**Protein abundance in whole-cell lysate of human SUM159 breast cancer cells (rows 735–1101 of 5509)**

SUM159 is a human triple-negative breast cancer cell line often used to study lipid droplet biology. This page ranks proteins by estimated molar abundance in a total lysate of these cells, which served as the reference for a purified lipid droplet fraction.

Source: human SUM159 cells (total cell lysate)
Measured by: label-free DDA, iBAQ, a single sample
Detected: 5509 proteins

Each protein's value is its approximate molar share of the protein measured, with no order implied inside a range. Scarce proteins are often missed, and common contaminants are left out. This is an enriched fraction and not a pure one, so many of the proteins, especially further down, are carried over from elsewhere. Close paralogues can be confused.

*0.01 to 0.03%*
A0A1W2PNV4 (Actin-related protein 2/3 complex subunit 1A)
ABCF2 (ATP-binding cassette sub-family F member 2)
ACAA2 (3-ketoacyl-CoA thiolase, mitochondrial); usual location: mitochondrion
ACADVL (Very long-chain specific acyl-CoA dehydrogenase, mitochondrial); usual location: mitochondrion
ACSL1 (Long-chain-fatty-acid--CoA ligase 1); usual location: mitochondrion and peroxisome
ACSL3 (Fatty acid CoA ligase Acsl3); usual location: mitochondrion and peroxisome
ACSL4 (Long-chain-fatty-acid--CoA ligase 4); usual location: mitochondrion and peroxisome
ACTL6A (Actin-like protein 6A); usual location: nucleus
ACTR1A (Alpha-centractin); usual location: cytoplasm and cytoskeleton
ADI1 (Acireductone dioxygenase); usual location: cytoplasm and nucleus
ADK (Adenosine kinase); usual location: nucleus and cytoplasm
ADSS2 (Adenylosuccinate synthetase isozyme 2); usual location: cytoplasm and mitochondrion
AIFM1 (Apoptosis-inducing factor 1, mitochondrial); usual location: mitochondrion and cytoplasm
AK1 (Adenylate kinase isoenzyme 1); usual location: cytoplasm
AKR7A2 (Aflatoxin B1 aldehyde reductase member 2); usual location: mitochondrion and Golgi
ALDH9A1 (4-trimethylaminobutyraldehyde dehydrogenase); usual location: cytoplasm and cytosol
ALDOC (Fructose-bisphosphate aldolase C)
ANXA11 (Annexin A11); usual location: cytoplasm and melanosome
AP2B1 (AP-2 complex subunit beta); usual location: cell membrane and membrane
AP2M1 (AP-2 complex subunit mu); usual location: cell membrane and membrane
AP2S1 (AP-2 complex subunit sigma); usual location: cell membrane and membrane
API5 (Apoptosis inhibitor 5); usual location: nucleus and cytoplasm
APMAP (Adipocyte plasma membrane-associated protein); usual location: membrane
ARF6 (ADP-ribosylation factor 6); usual location: cytoplasm and cytosol
ATAD3A (ATPase family AAA domain-containing protein 3A); usual location: mitochondrion
ATP1B3 (Sodium/potassium-transporting ATPase subunit beta-3); usual location: apical cell membrane and basolateral cell membrane
ATP6V1A (V-type proton ATPase catalytic subunit A); usual location: cytoplasm and cytosol
ATXN2L (Ataxin-2-like protein); usual location: membrane and cytoplasm
BAG2 (BAG family molecular chaperone regulator 2)
BCCIP (BRCA2 and CDKN1A-interacting protein); usual location: nucleus and cytoplasm
BCLAF1 (Bcl-2-associated transcription factor 1); usual location: cytoplasm and nucleus
BLVRA (Biliverdin reductase A); usual location: cytoplasm and cytosol
BTF3L4 (Transcription factor BTF3 homolog 4)
BZW1 (eIF5-mimic protein 2)
C11orf98 (Uncharacterized protein C11orf98)
CAD (Multifunctional protein CAD); usual location: cytoplasm and nucleus
CARM1 (Histone-arginine methyltransferase CARM1); usual location: nucleus and cytoplasm
CAT (Catalase); usual location: peroxisome
CBFB (Core-binding factor subunit beta); usual location: nucleus
CBX5 (Chromobox protein homolog 5); usual location: nucleus and chromosome
CCDC124 (Coiled-coil domain-containing protein 124); usual location: cytoplasm and cytoskeleton
CCDC47 (PAT complex subunit CCDC47); usual location: endoplasmic reticulum and rough endoplasmic reticulum membrane
CCDC86 (Coiled-coil domain-containing protein 86); usual location: nucleus and chromosome
CD9 (CD9 antigen); usual location: cell membrane and membrane
CDC123 (Translation initiation factor eIF2 assembly protein); usual location: cytoplasm
CDV3 (Protein CDV3 homolog); usual location: cytoplasm
CHCHD2/CHCHD2P9 (Coiled-coil-helix-coiled-coil-helix domain-containing protein 2); usual location: nucleus and mitochondrion
CHCHD3 (MICOS complex subunit MIC19); usual location: mitochondrion and cytoplasm
CHORDC1 (Cysteine and histidine-rich domain-containing protein 1)
CIAPIN1 (Anamorsin); usual location: cytoplasm and nucleus
CKS1B (Cyclin-dependent kinases regulatory subunit 1)
CKS2 (Cyclin-dependent kinases regulatory subunit 2)
CLUH (Clustered mitochondria protein homolog); usual location: cytoplasm and cytoplasmic granule
CNDP2 (Cytosolic non-specific dipeptidase); usual location: cytoplasm
CNN2 (Calponin-2)
CNPY2 (Protein canopy homolog 2); usual location: endoplasmic reticulum
COA3 (Cytochrome c oxidase assembly factor 3 homolog, mitochondrial); usual location: mitochondrion
COLGALT1 (Procollagen galactosyltransferase 1); usual location: endoplasmic reticulum
COMT (Catechol O-methyltransferase); usual location: cytoplasm and cell membrane
COPB2 (Coatomer subunit beta'); usual location: cytoplasm and cytosol
COPE (Coatomer subunit epsilon); usual location: cytoplasm and Golgi
COPG1 (Coatomer subunit gamma-1); usual location: cytoplasm and Golgi
COPS2 (COP9 signalosome complex subunit 2); usual location: cytoplasm and nucleus
COPS5 (COP9 signalosome complex subunit 5); usual location: cytoplasm and cytosol
COPS6 (COP9 signalosome complex subunit 6); usual location: nucleus and cytoplasm
COX7C (Cytochrome c oxidase subunit 7C, mitochondrial); usual location: mitochondrion
CPSF6 (Cleavage and polyadenylation specificity factor subunit 6); usual location: nucleus and nucleoplasm
CSNK2B (Casein kinase II subunit beta); usual location: nucleus
CYB5B (Cytochrome b5 type B); usual location: mitochondrion
CYC1 (Cytochrome c1, heme protein, mitochondrial); usual location: mitochondrion
CYCS (Cytochrome c); usual location: mitochondrion
DBN1 (Drebrin); usual location: cytoplasm and cell projection
DCTN2 (Dynactin subunit 2); usual location: cytoplasm and cytoskeleton
DDX1 (ATP-dependent RNA helicase DDX1); usual location: nucleus and cytoplasm
DDX17 (Probable ATP-dependent RNA helicase DDX17); usual location: nucleus and nucleolus
DDX39A (ATP-dependent RNA helicase DDX39A); usual location: nucleus and cytoplasm
DDX6 (Probable ATP-dependent RNA helicase DDX6); usual location: cytoplasm and p-body
DEK (Protein DEK); usual location: nucleus
DIMT1 (Dimethyladenosine transferase); usual location: nucleus and nucleoplasm
DKC1 (H/ACA ribonucleoprotein complex subunit DKC1); usual location: nucleus and nucleolus
DLST (Dihydrolipoyllysine-residue succinyltransferase component of 2-oxoglutarate dehydrogenase complex, mitochondrial); usual location: mitochondrion and nucleus
DNAJA1 (DnaJ homolog subfamily A member 1); usual location: membrane and cytoplasm
DNAJB1 (DnaJ homolog subfamily B member 1); usual location: cytoplasm and nucleus
DNAJC11 (DnaJ homolog subfamily C member 11); usual location: mitochondrion
DNM1L (Dynamin-1-like protein); usual location: cytoplasm and cytosol
DPM3 (Dolichol-phosphate mannosyltransferase subunit 3); usual location: endoplasmic reticulum
DPY30 (Protein dpy-30 homolog); usual location: nucleus and Golgi
DRG1 (Developmentally-regulated GTP-binding protein 1); usual location: nucleus and cytoplasm
DTYMK (Thymidylate kinase)
DYNC1H1 (Cytoplasmic dynein 1 heavy chain 1); usual location: cytoplasm and cytoskeleton
DYNC1I2 (Cytoplasmic dynein 1 intermediate chain 2); usual location: cytoplasm and cytoskeleton
DYNLRB1/DYNLRB2 (Dynein light chain roadblock-type 1); usual location: cytoplasm and cytoskeleton
EBNA1BP2 (Probable rRNA-processing protein EBP2); usual location: nucleus and nucleolus
EBP (3-beta-hydroxysteroid-Delta(8),Delta(7)-isomerase); usual location: endoplasmic reticulum and nucleus
ECH1 (Delta(3,5)-Delta(2,4)-dienoyl-CoA isomerase, mitochondrial); usual location: mitochondrion and peroxisome
EEF1E1 (Eukaryotic translation elongation factor 1 epsilon-1); usual location: cytoplasm and cytosol
EFHD2 (EF-hand domain-containing protein D2); usual location: membrane raft
EHD1 (EH domain-containing protein 1); usual location: recycling endosome membrane and early endosome membrane
EHD4 (EH domain-containing protein 4); usual location: early endosome membrane and recycling endosome membrane
EIF2A (Eukaryotic translation initiation factor 2A)
EIF2B1 (Translation initiation factor eIF2B subunit alpha); usual location: cytoplasm and cytosol
EIF3G (Eukaryotic translation initiation factor 3 subunit G); usual location: cytoplasm and nucleus
EIF3H (Eukaryotic translation initiation factor 3 subunit H); usual location: cytoplasm
EIF4E (Eukaryotic translation initiation factor 4E); usual location: cytoplasm and p-body
EIF4G2 (Eukaryotic translation initiation factor 4 gamma 2)
EIF5B (Eukaryotic translation initiation factor 5B); usual location: cytoplasm
EMG1 (Ribosomal RNA small subunit methyltransferase NEP1); usual location: nucleus and nucleolus
ENY2 (Transcription and mRNA export factor ENY2); usual location: nucleus and nucleoplasm
ERGIC1 (Endoplasmic reticulum-Golgi intermediate compartment protein 1); usual location: endoplasmic reticulum and Golgi
ERP29 (Endoplasmic reticulum resident protein 29); usual location: endoplasmic reticulum and melanosome
ERP44 (Endoplasmic reticulum resident protein 44); usual location: endoplasmic reticulum
EXOSC1 (Exosome complex component CSL4); usual location: nucleus and nucleolus
EXOSC4 (Exosome complex component RRP41); usual location: cytoplasm and nucleus
FAM50A (Protein FAM50A); usual location: nucleus
FKBP2 (Peptidyl-prolyl cis-trans isomerase FKBP2); usual location: endoplasmic reticulum
FLNB (Filamin-B); usual location: cytoplasm and cell cortex
FTH1 (Ferritin heavy chain); usual location: cytoplasm and lysosome
FUBP3 (Far upstream element-binding protein 3); usual location: nucleus
GAR1 (H/ACA ribonucleoprotein complex subunit 1); usual location: nucleus and nucleolus
GARS1 (Glycine--tRNA ligase); usual location: cytoplasm and cell projection
GBE1 (1,4-alpha-glucan-branching enzyme)
GCN1 (Stalled ribosome sensor GCN1); usual location: cytoplasm
GDI1 (Rab GDP dissociation inhibitor alpha); usual location: cytoplasm and Golgi
GET3 (ATPase GET3); usual location: cytoplasm and endoplasmic reticulum
GLRX (Glutaredoxin-1); usual location: cytoplasm
GMFB (Glia maturation factor beta)
GNPNAT1 (Glucosamine 6-phosphate N-acetyltransferase); usual location: Golgi and endosome membrane
GPS1 (COP9 signalosome complex subunit 1); usual location: cytoplasm and nucleus
GRB2 (Growth factor receptor-bound protein 2); usual location: nucleus and cytoplasm
GRPEL1 (GrpE protein homolog 1, mitochondrial); usual location: mitochondrion
GSR (Glutathione reductase, mitochondrial); usual location: mitochondrion and cytoplasm
GTPBP4 (GTP-binding protein 4); usual location: nucleus and nucleolus
GYG1 (Glycogenin-1); usual location: cytoplasm and nucleus
H1-0 (Histone H1.0); usual location: nucleus and chromosome
H1-3 (Histone H1.3); usual location: nucleus and chromosome
HADH (Hydroxyacyl-coenzyme A dehydrogenase, mitochondrial); usual location: mitochondrion
HDAC2 (Histone deacetylase 2); usual location: nucleus and cytoplasm
HMGN1 (Non-histone chromosomal protein HMG-14); usual location: nucleus and cytoplasm
HMGN5 (High mobility group nucleosome-binding domain-containing protein 5); usual location: nucleus
HNRNPDL (Heterogeneous nuclear ribonucleoprotein D-like); usual location: nucleus and cytoplasm
HNRNPR (Heterogeneous nuclear ribonucleoprotein R); usual location: nucleus and microsome
HNRNPUL2 (Heterogeneous nuclear ribonucleoprotein U-like protein 2); usual location: nucleus
HP1BP3 (Heterochromatin protein 1-binding protein 3); usual location: nucleus and chromosome
HSD17B12 (Very-long-chain 3-oxoacyl-CoA reductase); usual location: endoplasmic reticulum
HSD17B4 (Peroxisomal multifunctional enzyme type 2); usual location: peroxisome
HSPA6/HSPA7 (Heat shock 70 kDa protein 6)
HYOU1 (Hypoxia up-regulated protein 1); usual location: endoplasmic reticulum
IDH1 (Isocitrate dehydrogenase [NADP] cytoplasmic); usual location: cytoplasm and cytosol
IFI16 (Gamma-interferon-inducible protein 16); usual location: nucleus and cytoplasm
IMMT (MICOS complex subunit MIC60); usual location: mitochondrion
IMPDH1 (Inosine-5'-monophosphate dehydrogenase 1); usual location: cytoplasm and nucleus
ITGB1 (Integrin beta-1); usual location: cell membrane and cell projection
ITGB5 (Integrin beta-5); usual location: cell membrane
ITPA (Inosine triphosphate pyrophosphatase); usual location: cytoplasm
KIF5B (Kinesin-1 heavy chain); usual location: cytoplasm and cytoskeleton
KPNA1 (Importin subunit alpha-5); usual location: cytoplasm and nucleus
KPNA4 (Importin subunit alpha-3); usual location: cytoplasm and nucleus
LAMP1 (Lysosome-associated membrane glycoprotein 1); usual location: lysosome and endosome membrane
LAP3 (Cytosol aminopeptidase); usual location: cytoplasm
LARS1 (Leucine--tRNA ligase, cytoplasmic); usual location: cytoplasm
LITAF (Lipopolysaccharide-induced tumor necrosis factor-alpha factor); usual location: cytoplasm and nucleus
LMAN1 (Protein ERGIC-53); usual location: endoplasmic reticulum and Golgi
LMNB2 (Lamin-B2); usual location: nucleus
LONP1 (Lon protease homolog, mitochondrial); usual location: mitochondrion
LPCAT1 (Lysophosphatidylcholine acyltransferase 1); usual location: endoplasmic reticulum and Golgi
LRRC47 (Leucine-rich repeat-containing protein 47)
LSM2 (U6 snRNA-associated Sm-like protein LSm2); usual location: nucleus
LSM6 (U6 snRNA-associated Sm-like protein LSm6); usual location: cytoplasm and nucleus
LSM8 (U6 snRNA-associated Sm-like protein LSm8); usual location: nucleus
LUC7L2 (Putative RNA-binding protein Luc7-like 2); usual location: nucleus and nucleoplasm
MACROH2A1 (Core histone macro-H2A.1); usual location: nucleus and chromosome
MAP1LC3B/MAP1LC3B2/MAP1LC3A (Microtubule-associated protein 1 light chain 3 beta); usual location: cytoplasmic vesicle and autophagosome membrane
MAP2K1 (Dual specificity mitogen-activated protein kinase kinase 1); usual location: cytoplasm and cytoskeleton
MAP2K2 (Dual specificity mitogen-activated protein kinase kinase 2); usual location: cytoplasm and membrane
MARS1 (Methionine--tRNA ligase, cytoplasmic); usual location: cytoplasm and cytosol
MAT2B (Methionine adenosyltransferase 2 subunit beta)
MCM2 (DNA replication licensing factor MCM2); usual location: nucleus and chromosome
MCM4 (DNA replication licensing factor MCM4); usual location: nucleus and chromosome
MCM5 (DNA replication licensing factor MCM5); usual location: nucleus and chromosome
MCM6 (DNA replication licensing factor MCM6); usual location: nucleus and chromosome
MCM7 (DNA replication licensing factor MCM7); usual location: nucleus and chromosome
MCMBP (Mini-chromosome maintenance complex-binding protein); usual location: nucleus
ME1 (NADP-dependent malic enzyme); usual location: cytoplasm
MRPL20 (Large ribosomal subunit protein bL20m); usual location: mitochondrion
MRPS6 (Small ribosomal subunit protein bS6m); usual location: mitochondrion
MT-CO3 (Cytochrome c oxidase subunit 3); usual location: mitochondrion
MTHFD2 (Bifunctional methylenetetrahydrofolate dehydrogenase/cyclohydrolase, mitochondrial); usual location: mitochondrion
MTREX (Exosome RNA helicase MTR4); usual location: nucleus and nucleoplasm
MVP (Major vault protein); usual location: cytoplasm and nucleus
MYBBP1A (Myb-binding protein 1A); usual location: cytoplasm and nucleus
MYDGF (Myeloid-derived growth factor); usual location: secreted and endoplasmic reticulum
MYOF (Myoferlin); usual location: cell membrane and nucleus
NACA (Nascent polypeptide-associated complex subunit alpha, muscle-specific form); usual location: cytoplasm and nucleus
NASP (Nuclear autoantigenic sperm protein); usual location: cytoplasm and nucleus
NAT10 (RNA cytidine acetyltransferase); usual location: nucleus and nucleolus
NCBP1 (Nuclear cap-binding protein subunit 1); usual location: nucleus and cytoplasm
NDUFA5 (NADH dehydrogenase [ubiquinone] 1 alpha subcomplex subunit 5); usual location: mitochondrion
NDUFA6 (NADH dehydrogenase [ubiquinone] 1 alpha subcomplex subunit 6); usual location: mitochondrion
NDUFA8 (NADH dehydrogenase [ubiquinone] 1 alpha subcomplex subunit 8); usual location: mitochondrion
NDUFB10 (NADH dehydrogenase [ubiquinone] 1 beta subcomplex subunit 10); usual location: mitochondrion
NIP7 (60S ribosome subunit biogenesis protein NIP7 homolog); usual location: nucleus and nucleolus
NLN (Neurolysin, mitochondrial); usual location: mitochondrion and cytoplasm
NNT (NAD(P) transhydrogenase, mitochondrial); usual location: mitochondrion
NOC2L (Nucleolar complex protein 2 homolog); usual location: nucleus and nucleoplasm
NOLC1 (Nucleolar and coiled-body phosphoprotein 1); usual location: nucleus and nucleolus
NOP16 (Nucleolar protein 16); usual location: nucleus and nucleolus
NOP2 (28S rRNA (cytosine(4447)-C(5))-methyltransferase); usual location: nucleus and nucleolus
NPEPPS (Puromycin-sensitive aminopeptidase); usual location: cytoplasm and cytosol
NPM3 (Nucleoplasmin-3); usual location: nucleus and nucleolus
NSA2 (Ribosome biogenesis protein NSA2 homolog); usual location: nucleus and nucleolus
NSUN2 (RNA cytosine C(5)-methyltransferase NSUN2); usual location: nucleus and nucleolus
NTMT1 (N-terminal Xaa-Pro-Lys N-methyltransferase 1); usual location: nucleus
OTUB1 (Ubiquitin thioesterase OTUB1); usual location: cytoplasm
OXCT1 (Succinyl-CoA:3-ketoacid coenzyme A transferase 1, mitochondrial); usual location: mitochondrion
PABPC4 (Polyadenylate-binding protein 4); usual location: cytoplasm
PABPN1 (Polyadenylate-binding protein 2); usual location: nucleus and cytoplasm
PAFAH1B1 (Platelet-activating factor acetylhydrolase IB subunit beta); usual location: cytoplasm and cytoskeleton
PAIP2 (Polyadenylate-binding protein-interacting protein 2); usual location: cytoplasm
PAK2 (Serine/threonine-protein kinase PAK 2); usual location: cytoplasm and nucleus
PBK (Lymphokine-activated killer T-cell-originated protein kinase)
PCBD1 (Pterin-4-alpha-carbinolamine dehydratase); usual location: cytoplasm and nucleus
PCNP (PEST proteolytic signal-containing nuclear protein); usual location: nucleus
PDCD6IP (Programmed cell death 6-interacting protein); usual location: cytoplasm and cytosol
PDHA1 (Pyruvate dehydrogenase E1 component subunit alpha, somatic form, mitochondrial); usual location: mitochondrion
PES1 (Pescadillo homolog); usual location: nucleus and nucleolus
PFDN4 (Prefoldin subunit 4); usual location: nucleus and cytoplasm
PFDN6 (Prefoldin subunit 6)
PFKM (ATP-dependent 6-phosphofructokinase, muscle type); usual location: cytoplasm
PGAM5 (Serine/threonine-protein phosphatase PGAM5, mitochondrial); usual location: mitochondrion
PGLS (6-phosphogluconolactonase); usual location: cytoplasm
PGM1 (Phosphoglucomutase-1); usual location: cytoplasm
PHGDH (D-3-phosphoglycerate dehydrogenase)
PITPNB (Phosphatidylinositol transfer protein beta isoform); usual location: Golgi and endoplasmic reticulum
POLR1C (DNA-directed RNA polymerases I and III subunit RPAC1); usual location: nucleus and nucleolus
POLR2M (DNA-directed RNA polymerase II subunit GRINL1A); usual location: nucleus
POR (NADPH--cytochrome P450 reductase); usual location: endoplasmic reticulum
PPA2 (Inorganic pyrophosphatase 2, mitochondrial); usual location: mitochondrion
PPIH (Peptidyl-prolyl cis-trans isomerase H); usual location: nucleus and cytoplasm
PPIL1 (Peptidyl-prolyl cis-trans isomerase-like 1); usual location: nucleus
PPM1B (Protein phosphatase 1B); usual location: cytoplasm and cytosol
PPM1G (Protein phosphatase 1G); usual location: cytoplasm and membrane
PPP2R2A (Serine/threonine-protein phosphatase 2A 55 kDa regulatory subunit B alpha isoform)
PPP5C (Serine/threonine-protein phosphatase 5); usual location: nucleus and cytoplasm
PPT1 (Palmitoyl-protein thioesterase 1); usual location: lysosome and secreted
PRPF8 (Pre-mRNA-processing-splicing factor 8); usual location: nucleus
PRPS1 (Ribose-phosphate pyrophosphokinase 1)
PSMD1 (26S proteasome non-ATPase regulatory subunit 1)
PSMD5 (26S proteasome non-ATPase regulatory subunit 5)
PSMD6 (26S proteasome non-ATPase regulatory subunit 6)
PSMD9 (26S proteasome non-ATPase regulatory subunit 9)
PSPH (Phosphoserine phosphatase); usual location: cytoplasm and cytosol
PTPN1 (Tyrosine-protein phosphatase non-receptor type 1); usual location: endoplasmic reticulum
PUF60 (Poly(U)-binding-splicing factor PUF60); usual location: nucleus
PYCR2 (Pyrroline-5-carboxylate reductase 2); usual location: cytoplasm and mitochondrion
QARS1 (Glutamine--tRNA ligase); usual location: cytoplasm and cytosol
RAB14 (Ras-related protein Rab-14); usual location: recycling endosome and early endosome membrane
RAB18 (Ras-related protein Rab-18); usual location: endoplasmic reticulum and Golgi
RAB21 (Ras-related protein Rab-21); usual location: endoplasmic reticulum and Golgi
RAB32 (Ras-related protein Rab-32); usual location: mitochondrion and cytoplasmic vesicle
RAB35 (Ras-related protein Rab-35); usual location: cell membrane and membrane
RAB8A (Ras-related protein Rab-8A); usual location: cell membrane and Golgi
RALB (Ras-related protein Ral-B); usual location: cell membrane and midbody
RALY (RNA-binding protein Raly); usual location: nucleus
RBBP7 (Histone-binding protein RBBP7); usual location: nucleus
RBFOX1 (RNA binding protein fox-1 homolog)
RBM39 (RNA-binding protein 39); usual location: nucleus
RBM4/RBM4B (RNA-binding protein 4); usual location: nucleus and nucleolus
RCC1 (Regulator of chromosome condensation); usual location: nucleus and chromosome
RHEB (GTP-binding protein Rheb); usual location: endomembrane system and lysosome
RHOA (Transforming protein RhoA); usual location: cell membrane and cytoplasm
RHOG (Rho-related GTP-binding protein RhoG); usual location: cell membrane
RNPEP (Aminopeptidase B); usual location: secreted
RNPS1 (RNA-binding protein with serine-rich domain 1); usual location: nucleus and cytoplasm
RPA1 (Replication protein A 70 kDa DNA-binding subunit); usual location: nucleus and pml body
RPA2 (Replication protein A 32 kDa subunit); usual location: nucleus and pml body
RPA3 (Replication protein A 14 kDa subunit); usual location: nucleus
RPL7L1 (Ribosomal protein uL30-like)
RPS10/RPS10P5 (Small ribosomal subunit protein eS10); usual location: cytoplasm and nucleus
RRM1 (Ribonucleoside-diphosphate reductase large subunit); usual location: cytoplasm
RRM2 (Ribonucleoside-diphosphate reductase subunit M2); usual location: cytoplasm and nucleus
SAE1 (SUMO-activating enzyme subunit 1); usual location: nucleus
SARS1 (Serine--tRNA ligase, cytoplasmic); usual location: cytoplasm and nucleus
SBDS (Ribosome maturation protein SBDS); usual location: cytoplasm and nucleus
SC5D (Lathosterol oxidase); usual location: endoplasmic reticulum
SDCBP (Syntenin-1); usual location: cell junction and focal adhesion
SEC13 (Protein SEC13 homolog); usual location: cytoplasmic vesicle and copii-coated vesicle membrane
SEC22B (Vesicle-trafficking protein SEC22b); usual location: endoplasmic reticulum and Golgi
SEPTIN11 (Septin-11); usual location: cytoplasm and cytoskeleton
SEPTIN7 (Septin-7); usual location: cytoplasm and chromosome
SEPTIN9 (Septin-9); usual location: cytoplasm and cytoskeleton
SERPINB6 (Serpin B6); usual location: cytoplasm
SF3A1 (Splicing factor 3A subunit 1); usual location: nucleus
SF3A3 (Splicing factor 3A subunit 3); usual location: nucleus
SF3B1 (Splicing factor 3B subunit 1); usual location: nucleus
SF3B2 (Splicing factor 3B subunit 2); usual location: nucleus
SF3B6 (Splicing factor 3B subunit 6); usual location: nucleus
SH3GL1 (Endophilin-A2); usual location: cytoplasm and early endosome membrane
SLC16A1 (Monocarboxylate transporter 1); usual location: cell membrane and basolateral cell membrane
SLC25A24 (Mitochondrial adenyl nucleotide antiporter SLC25A24); usual location: mitochondrion
SLC2A1 (Solute carrier family 2, facilitated glucose transporter member 1); usual location: cell membrane and melanosome
SLC35A4 (SLC35A4 upstream open reading frame protein); usual location: mitochondrion
SLC38A2 (Sodium-coupled neutral amino acid symporter 2); usual location: cell membrane
SNRNP200 (U5 small nuclear ribonucleoprotein 200 kDa helicase); usual location: nucleus
SNRNP40 (U5 small nuclear ribonucleoprotein 40 kDa protein); usual location: nucleus
SNRPB2 (U2 small nuclear ribonucleoprotein B''); usual location: nucleus
SNRPC (U1 small nuclear ribonucleoprotein C); usual location: nucleus
SPCS2 (Signal peptidase complex subunit 2); usual location: endoplasmic reticulum
SPTAN1 (Spectrin alpha chain, non-erythrocytic 1); usual location: cytoplasm and cytoskeleton
SPTBN1 (Spectrin beta chain, non-erythrocytic 1); usual location: cytoplasm and cytoskeleton
SQOR (Sulfide:quinone oxidoreductase, mitochondrial); usual location: mitochondrion
SQSTM1 (Sequestosome-1); usual location: cytoplasmic vesicle and autophagosome
SRI (Sorcin); usual location: cytoplasm and sarcoplasmic reticulum membrane
SRP72 (Signal recognition particle subunit SRP72); usual location: cytoplasm and endoplasmic reticulum
SSR1 (Translocon-associated protein subunit alpha); usual location: endoplasmic reticulum
STOML2 (Stomatin-like protein 2, mitochondrial); usual location: cell membrane and mitochondrion
STT3A (Dolichyl-diphosphooligosaccharide--protein glycosyltransferase subunit STT3A); usual location: endoplasmic reticulum
SUCLG1 (Succinate--CoA ligase [ADP/GDP-forming] subunit alpha, mitochondrial); usual location: mitochondrion
SUGT1 (Protein SGT1 homolog); usual location: cytoplasm and nucleus
SUPT16H (FACT complex subunit SPT16); usual location: nucleus and chromosome
SYAP1 (Synapse-associated protein 1); usual location: cytoplasm and perinuclear region
SYNGR2 (Synaptogyrin-2); usual location: cytoplasmic vesicle membrane and cytoplasmic vesicle
TAX1BP3 (Tax1-binding protein 3); usual location: cytoplasm and nucleus
TBCB (Tubulin-folding cofactor B); usual location: cytoplasm and cytoskeleton
TFAM (Transcription factor A, mitochondrial); usual location: mitochondrion
TFG (Protein TFG); usual location: endoplasmic reticulum
THOP1 (Thimet oligopeptidase); usual location: cytoplasm
TIMM44 (Mitochondrial import inner membrane translocase subunit TIM44); usual location: mitochondrion
TMBIM6 (Bax inhibitor 1)
TMED10 (Transmembrane emp24 domain-containing protein 10); usual location: endoplasmic reticulum and Golgi
TMED2 (Transmembrane emp24 domain-containing protein 2); usual location: cytoplasmic vesicle membrane and cytoplasmic vesicle
TMEM167A (Protein kish-A); usual location: Golgi
TMEM205 (Transmembrane protein 205); usual location: membrane
TMOD3 (Tropomodulin-3); usual location: cytoplasm and cytoskeleton
TMPO (Lamina-associated polypeptide 2, isoform alpha); usual location: nucleus and chromosome
TMSB4X (Thymosin beta-4); usual location: cytoplasm and cytoskeleton
TOMM20 (Mitochondrial import receptor subunit TOM20 homolog); usual location: mitochondrion
TOMM22 (Mitochondrial import receptor subunit TOM22 homolog); usual location: mitochondrion
TOMM34 (Mitochondrial import receptor subunit TOM34); usual location: cytoplasm and mitochondrion
TOMM70 (Mitochondrial import receptor subunit TOM70); usual location: mitochondrion
TOP2A (DNA topoisomerase 2-alpha); usual location: cytoplasm and nucleus
TPM1 (Tropomyosin 1)
TPM2 (Beta tropomyosin isoform)
TRA2B (Transformer-2 protein homolog beta); usual location: nucleus
TRIM25 (E3 ubiquitin/ISG15 ligase TRIM25); usual location: cytoplasm and stress granule
TSN (Translin); usual location: cytoplasm and nucleus
TTLL12 (Tubulin--tyrosine ligase-like protein 12); usual location: cytoplasm and midbody
TUBA1A/TUBA3D/TUBA3C/… (Tubulin alpha-1A chain); usual location: cytoplasm and cytoskeleton
TUBA4A (Tubulin alpha-4A chain); usual location: cytoplasm and cytoskeleton
TWF1 (Twinfilin-1); usual location: cytoplasm and cytoskeleton
UBA2 (SUMO-activating enzyme subunit 2); usual location: cytoplasm and nucleus
UBAP2L (Ubiquitin-associated protein 2-like); usual location: nucleus and chromosome
UBE2K (Ubiquitin-conjugating enzyme E2 K); usual location: cytoplasm
UBE2M (NEDD8-conjugating enzyme Ubc12)
UBE2T (Ubiquitin-conjugating enzyme E2 T); usual location: nucleus
UBL5 (Ubiquitin-like protein 5); usual location: cytoplasm and nucleus
UBXN1 (UBX domain-containing protein 1); usual location: cytoplasm
UCHL5 (Ubiquitin carboxyl-terminal hydrolase isozyme L5); usual location: cytoplasm and nucleus
UMPS (Uridine 5'-monophosphate synthase)
VAMP3 (Vesicle-associated membrane protein 3); usual location: early endosome membrane and recycling endosome membrane
VPS26A (Vacuolar protein sorting-associated protein 26A); usual location: cytoplasm and endosome membrane
VPS35 (Vacuolar protein sorting-associated protein 35); usual location: cytoplasm and membrane
WDR12 (Ribosome biogenesis protein WDR12); usual location: nucleus and nucleolus
WDR77 (Methylosome protein WDR77); usual location: nucleus and cytoplasm
YBX3 (Y-box-binding protein 3); usual location: cytoplasm and nucleus
ZMPSTE24 (CAAX prenyl protease 1 homolog); usual location: endoplasmic reticulum and nucleus
ZNF207 (BUB3-interacting and GLEBS motif-containing protein ZNF207); usual location: nucleus and chromosome
ZYX (Zyxin); usual location: cytoplasm and cytoskeleton